TGGT1_219320 (acid phosphatase), Toxoplasma gondii [S7V1S3]

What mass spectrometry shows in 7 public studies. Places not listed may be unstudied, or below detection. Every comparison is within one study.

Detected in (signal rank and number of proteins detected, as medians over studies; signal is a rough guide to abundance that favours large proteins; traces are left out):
- tachyzoites: #59 of 4400 (3 studies, 28 to 85)
- cultured cells: #46 of 2600 (1 study)

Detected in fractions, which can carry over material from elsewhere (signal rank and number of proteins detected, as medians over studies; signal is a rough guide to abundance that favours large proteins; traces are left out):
- tachyzoites, cytoskeleton: #5 of 980 (1 study)

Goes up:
- Toxoplasma gondii infection vs uninfected [cultured human cells]: quantified only in infected (n=6)

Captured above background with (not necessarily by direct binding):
- SDHB-HA pull-down vs QCR2-HA pull-down [anti-HA immunoprecipitations from Toxoplasma gondii tachyzoites]: 2.9× (n=4)